Title: CD630_36520, Peptidase, M1 family in Clostridioides difficile

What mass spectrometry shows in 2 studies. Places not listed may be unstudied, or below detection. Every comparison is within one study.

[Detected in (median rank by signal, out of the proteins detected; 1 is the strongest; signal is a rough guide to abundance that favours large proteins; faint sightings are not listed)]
cultured cells [#930 of 1900 (1 study)]

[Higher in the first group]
spores vs vegetative cells [spores of Clostridioides difficile 630 vs vegetative cells of Clostridioides difficile 630 grown in culture]: 94-fold (n=3)

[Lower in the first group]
co-culture with Agathobacter rectalis vs mono-culture [Clostridioides difficile 630 grown anaerobically in mGAM medium]: quantified only in mono-culture (n=4)